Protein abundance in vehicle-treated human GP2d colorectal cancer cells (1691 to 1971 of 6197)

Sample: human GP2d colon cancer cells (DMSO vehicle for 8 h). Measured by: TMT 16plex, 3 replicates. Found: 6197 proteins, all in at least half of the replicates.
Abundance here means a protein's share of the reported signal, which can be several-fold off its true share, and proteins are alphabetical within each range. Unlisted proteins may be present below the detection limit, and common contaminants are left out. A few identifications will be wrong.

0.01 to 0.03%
Gene	Name
AARSD1	Alanyl-tRNA editing protein Aarsd1
ABHD11	sn-1-specific diacylglycerol lipase ABHD11
ABHD14B	Putative protein-lysine deacylase ABHD14B
ACADS	Short-chain specific acyl-CoA dehydrogenase, mitochondrial
ACP1	Low molecular weight phosphotyrosine protein phosphatase
ACTR1B	Beta-centractin
ADAM9	Disintegrin and metalloproteinase domain-containing protein 9
AFG2A	ATPase family gene 2 protein homolog A
AGK	Acylglycerol kinase, mitochondrial
AGPAT5	1-acyl-sn-glycerol-3-phosphate acyltransferase epsilon
AKR7A2	Aflatoxin B1 aldehyde reductase member 2
ALYREF	THO complex subunit 4
ANAPC1	Anaphase-promoting complex subunit 1
ANKRD28	Serine/threonine-protein phosphatase 6 regulatory ankyrin repeat subunit A
ARF5	ADP-ribosylation factor 5
ARF6	ADP-ribosylation factor 6
ARHGEF1	Rho guanine nucleotide exchange factor 1
ARHGEF2	Rho guanine nucleotide exchange factor 2
ARL8B	ADP-ribosylation factor-like protein 8B
ARMT1	Damage-control phosphatase ARMT1
ARRB1	Beta-arrestin-1
ASH2L	Set1/Ash2 histone methyltransferase complex subunit ASH2
ASNS	Asparagine synthetase [glutamine-hydrolyzing]
ATP2C1	Calcium-transporting ATPase type 2C member 1
ATP5MG	ATP synthase F(0) complex subunit g, mitochondrial
ATP6V1E1	V-type proton ATPase subunit E 1
ATP6V1H	V-type proton ATPase subunit H
BAG5	BAG family molecular chaperone regulator 5
BCKDHA	2-oxoisovalerate dehydrogenase subunit alpha, mitochondrial
BIN1	Myc box-dependent-interacting protein 1
BYSL	Bystin
CAB39	Calcium-binding protein 39
CAPG	Macrophage-capping protein
CARHSP1	Calcium-regulated heat-stable protein 1
CARMIL1	F-actin-uncapping protein LRRC16A
CBX5	Chromobox protein homolog 5
CCZ1/CCZ1B	Vacuolar fusion protein CCZ1 homolog
CDC123	Translation initiation factor eIF2 assembly protein
CDK12	Cyclin-dependent kinase 12
CDK5RAP3	CDK5 regulatory subunit-associated protein 3
CELF1	CUGBP Elav-like family member 1
CENPV	Centromere protein V
CEP131	Centrosomal protein of 131 kDa
CETN2	Centrin-2
CFDP1	Craniofacial development protein 1
CHUK	Inhibitor of nuclear factor kappa-B kinase subunit alpha
CLPB	Mitochondrial disaggregase
CLTB	Clathrin light chain B
CNNM4	Metal transporter CNNM4
CNPY2	Protein canopy homolog 2
COA7	Cytochrome c oxidase assembly factor 7
COPS5	COP9 signalosome complex subunit 5
COPZ1	Coatomer subunit zeta-1
CRNKL1	Crooked neck-like protein 1
CSTF3	Cleavage stimulation factor subunit 3
CTH	Cystathionine gamma-lyase
DDT/DDTL	D-dopachrome decarboxylase
DDX39A	ATP-dependent RNA helicase DDX39A
DDX41	Probable ATP-dependent RNA helicase DDX41
DDX50	ATP-dependent RNA helicase DDX50
DENR	Density-regulated protein
DLG1	Disks large homolog 1
DLG3	Disks large homolog 3
DNAJB12	DnaJ homolog subfamily B member 12
DPM1	Dolichol-phosphate mannosyltransferase subunit 1
DPYSL2	Dihydropyrimidinase-related protein 2
DYNC1LI2	Cytoplasmic dynein 1 light intermediate chain 2
ECE1	Endothelin-converting enzyme 1
ECI2	Enoyl-CoA delta isomerase 2
EIF4A2	Eukaryotic initiation factor 4A-II
EMG1	Ribosomal RNA small subunit methyltransferase NEP1
EPHB4	Ephrin type-B receptor 4
EPS15	Epidermal growth factor receptor substrate 15
EPS8L3	Epidermal growth factor receptor kinase substrate 8-like protein 3
ERBIN	Erbin
ERCC6L	DNA excision repair protein ERCC-6-like
ERLIN1	Erlin-1
EXOC2	Exocyst complex component 2
EXOC7	Exocyst complex component 7
FAM3C	Protein FAM3C
FAM83B	Protein FAM83B
FAM98B	Protein FAM98B
FKBP8	Peptidyl-prolyl cis-trans isomerase FKBP8
FKBP9	Peptidyl-prolyl cis-trans isomerase FKBP9
FNBP1L	Formin-binding protein 1-like
FNDC3A	Fibronectin type-III domain-containing protein 3A
FSCN1	Fascin
FUCA2	Plasma alpha-L-fucosidase
GAA	Lysosomal alpha-glucosidase
GALM	Galactose mutarotase
GID8	Glucose-induced degradation protein 8 homolog
GLMN	Glomulin
GNA11	Guanine nucleotide-binding protein subunit alpha-11
GNA13	Guanine nucleotide-binding protein subunit alpha-13
GNL1	Guanine nucleotide-binding protein-like 1
GNL2	Nucleolar GTP-binding protein 2
GNPNAT1	Glucosamine 6-phosphate N-acetyltransferase
GOLGA2	Golgin subfamily A member 2
GOLM1	Golgi membrane protein 1
GORASP2	Golgi reassembly-stacking protein 2
GPD1L	Glycerol-3-phosphate dehydrogenase 1-like protein
GRB2	Growth factor receptor-bound protein 2
GTF3C3	General transcription factor 3C polypeptide 3
GTF3C5	General transcription factor 3C polypeptide 5
GUF1	Translation factor GUF1, mitochondrial
H3C15/H3-4	Histone H3.2
HAT1	Histone acetyltransferase type B catalytic subunit
HEBP2	Heme-binding protein 2
HERC4	Probable E3 ubiquitin-protein ligase HERC4
HMBS	Porphobilinogen deaminase
HMGN5	High mobility group nucleosome-binding domain-containing protein 5
HTT	Huntingtin
HYPK	Huntingtin-interacting protein K
ILKAP	Integrin-linked kinase-associated serine/threonine phosphatase 2C
INTS3	Integrator complex subunit 3
IRF2BP2	Interferon regulatory factor 2-binding protein 2
ITGAV	Integrin alpha-V
ITPA	Inosine triphosphate pyrophosphatase
JPT2	Jupiter microtubule associated homolog 2
KIF2A	Kinesin-like protein KIF2A
KRR1	KRR1 small subunit processome component homolog
LAMP1	Lysosome-associated membrane glycoprotein 1
LEMD2	LEM domain-containing protein 2
LGALS1	Galectin-1
LSG1	Large subunit GTPase 1 homolog
LUZP1	Leucine zipper protein 1
M6PR	Cation-dependent mannose-6-phosphate receptor
MAGED2	Melanoma-associated antigen D2
MAN2A1	Alpha-mannosidase 2
MARK2	Serine/threonine-protein kinase MARK2
MAT2B	Methionine adenosyltransferase 2 subunit beta
MCU	Calcium uniporter protein, mitochondrial
MDC1	Mediator of DNA damage checkpoint protein 1
MEMO1	Protein MEMO1
MESD	LRP chaperone MESD
MGST3	Glutathione S-transferase 3, mitochondrial
MIPEP	Mitochondrial intermediate peptidase
MMS19	MMS19 nucleotide excision repair protein homolog
MORF4L1	Mortality factor 4-like protein 1
MRE11	Double-strand break repair protein MRE11
MRPL11	Large ribosomal subunit protein uL11m
MRPL15	Large ribosomal subunit protein uL15m
MRPL37	Large ribosomal subunit protein mL37
MRPS10	Small ribosomal subunit protein uS10m
MRPS31	Small ribosomal subunit protein mS31
MRPS7	Small ribosomal subunit protein uS7m
MRPS9	Small ribosomal subunit protein uS9m
MRRF	Ribosome-recycling factor, mitochondrial
MTDH	Protein LYRIC
MTHFD2	Bifunctional methylenetetrahydrofolate dehydrogenase/cyclohydrolase, mitochondrial
MTOR	Serine/threonine-protein kinase mTOR
MYDGF	Myeloid-derived growth factor
NAA10	N-alpha-acetyltransferase 10
NAXE	NAD(P)H-hydrate epimerase
NCK1	SH2/SH3 adapter protein NCK1
NCLN	BOS complex subunit NCLN
NDC80	Kinetochore protein NDC80 homolog
NDUFV2	NADH dehydrogenase [ubiquinone] flavoprotein 2, mitochondrial
NHLRC2	NHL repeat-containing protein 2
NMD3	60S ribosomal export protein NMD3
NME1	Nucleoside diphosphate kinase A
NOC4L	Nucleolar complex protein 4 homolog
NSRP1	Nuclear speckle splicing regulatory protein 1
NSUN5	28S rRNA (cytosine-C(5))-methyltransferase
NUCB2	Nucleobindin-2
NUCKS1	Nuclear ubiquitous casein and cyclin-dependent kinase substrate 1
NUP37	Nucleoporin Nup37
NUP54	Nucleoporin p54
NUP62	Nuclear pore glycoprotein p62
NUP85	Nuclear pore complex protein Nup85
OCIAD1	OCIA domain-containing protein 1
OGT	UDP-N-acetylglucosamine--peptide N-acetylglucosaminyltransferase 110 kDa subunit
OS9	Protein OS-9
OSBPL8	Oxysterol-binding protein-related protein 8
PACSIN2	Protein kinase C and casein kinase substrate in neurons protein 2
PAIP1	Polyadenylate-binding protein-interacting protein 1
PAK1	Serine/threonine-protein kinase PAK 1
PANK4	4'-phosphopantetheine phosphatase
PBK	Lymphokine-activated killer T-cell-originated protein kinase
PC	Pyruvate carboxylase, mitochondrial
PDCD10	Programmed cell death protein 10
PDCL3	Phosducin-like protein 3
PDHX	Pyruvate dehydrogenase protein X component, mitochondrial
PFKFB2	6-phosphofructo-2-kinase/fructose-2,6-bisphosphatase 2
PGP	Glycerol-3-phosphate phosphatase
PICALM	Phosphatidylinositol-binding clathrin assembly protein
PIK3R4	Phosphoinositide 3-kinase regulatory subunit 4
PIP4K2C	Phosphatidylinositol 5-phosphate 4-kinase type-2 gamma
PITPNA	Phosphatidylinositol transfer protein alpha isoform
PLPBP	Pyridoxal phosphate homeostasis protein
PM20D2	Xaa-Arg dipeptidase
PMPCB	Mitochondrial-processing peptidase subunit beta
POLR1C	DNA-directed RNA polymerases I and III subunit RPAC1
PPIH	Peptidyl-prolyl cis-trans isomerase H
PPM1B	Protein phosphatase 1B
PPP1R10	Serine/threonine-protein phosphatase 1 regulatory subunit 10
PPP1R8	Nuclear inhibitor of protein phosphatase 1
PPP2R1B	Serine/threonine-protein phosphatase 2A 65 kDa regulatory subunit A beta isoform
PPT1	Palmitoyl-protein thioesterase 1
PRKACB	cAMP-dependent protein kinase catalytic subunit beta
PSAP	Prosaposin
PSMD9	26S proteasome non-ATPase regulatory subunit 9
PSME4	Proteasome activator complex subunit 4
PTCD3	Small ribosomal subunit protein mS39
PTPA	Serine/threonine-protein phosphatase 2A activator
PTPN1	Tyrosine-protein phosphatase non-receptor type 1
PTPRF	Receptor-type tyrosine-protein phosphatase F
PXN	Paxillin
RAB21	Ras-related protein Rab-21
RAB5A	Ras-related protein Rab-5A
RBM22	Pre-mRNA-splicing factor RBM22
RBP7	Retinoid-binding protein 7
RECQL	ATP-dependent DNA helicase Q1
RFC5	Replication factor C subunit 5
RIPK1	Receptor-interacting serine/threonine-protein kinase 1
RMDN3	Regulator of microtubule dynamics protein 3
RNF213	E3 ubiquitin-protein ligase RNF213
RPL22L1	Ribosomal protein eL22-like
RPS26/RPS26P11	Small ribosomal subunit protein eS26
RSF1	Remodeling and spacing factor 1
SART1	U4/U6.U5 tri-snRNP-associated protein 1
SCRN1	Secernin-1
SDAD1	Protein SDA1 homolog
SETD3	Actin-histidine N-methyltransferase
SF3B4	Splicing factor 3B subunit 4
SGTA	Small glutamine-rich tetratricopeptide repeat-containing protein alpha
SIRT1	NAD-dependent protein deacetylase sirtuin-1
SLC12A7	Solute carrier family 12 member 7
SLC16A1	Monocarboxylate transporter 1
SLC4A1AP	Kanadaptin
SMNDC1	Survival of motor neuron-related-splicing factor 30
SNAP23	Synaptosomal-associated protein 23
SNRPE	Small nuclear ribonucleoprotein E
SNX12	Sorting nexin-12
SNX3	Sorting nexin-3
SNX9	Sorting nexin-9
SORBS2	Sorbin and SH3 domain-containing protein 2
SPTY2D1	Protein SPT2 homolog
SRM	Spermidine synthase
SRSF7	Serine/arginine-rich splicing factor 7
ST14	Suppressor of tumorigenicity 14 protein
STAG2	Cohesin subunit SA-2
STX18	Syntaxin-18
STXBP3	Syntaxin-binding protein 3
SUGP2	SURP and G-patch domain-containing protein 2
SUMO3	Small ubiquitin-related modifier 3
SVIL	Supervillin
TARS2	Threonine--tRNA ligase, mitochondrial
TBCE	Tubulin-specific chaperone E
TCF25	Ribosome quality control complex subunit TCF25
THYN1	Thymocyte nuclear protein 1
TM9SF3	Transmembrane 9 superfamily member 3
TMEM33	Transmembrane protein 33
TP53BP1	TP53-binding protein 1
TP53RK	EKC/KEOPS complex subunit TP53RK
TPX2	Targeting protein for Xklp2
TRMT1	tRNA (guanine(26)-N(2))-dimethyltransferase
TRMT6	tRNA (adenine(58)-N(1))-methyltransferase non-catalytic subunit TRM6
TXLNG	Gamma-taxilin
TXNDC17	Thioredoxin domain-containing protein 17
UBA3	NEDD8-activating enzyme E1 catalytic subunit
UBE2K	Ubiquitin-conjugating enzyme E2 K
UFD1	Ubiquitin recognition factor in ER-associated degradation protein 1
UHRF1	E3 ubiquitin-protein ligase UHRF1
UPF2	Regulator of nonsense transcripts 2
URB2	Unhealthy ribosome biogenesis protein 2 homolog
USP39	Ubiquitin carboxyl-terminal hydrolase 39
USP47	Ubiquitin carboxyl-terminal hydrolase 47
VPS29	Vacuolar protein sorting-associated protein 29
VSNL1	Visinin-like protein 1
WBP11	WW domain-binding protein 11
WDR18	WD repeat-containing protein 18
XPOT	Exportin-T
YARS2	Tyrosine--tRNA ligase, mitochondrial
YKT6	Synaptobrevin homolog YKT6
YTHDF2	YTH domain-containing family protein 2
ZC3H11A	Zinc finger CCCH domain-containing protein 11A
ZC3H14	Zinc finger CCCH domain-containing protein 14
ZNF622	Cytoplasmic 60S subunit biogenesis factor ZNF622
ZNF638	Zinc finger protein 638
ZNHIT6	Box C/D snoRNA protein 1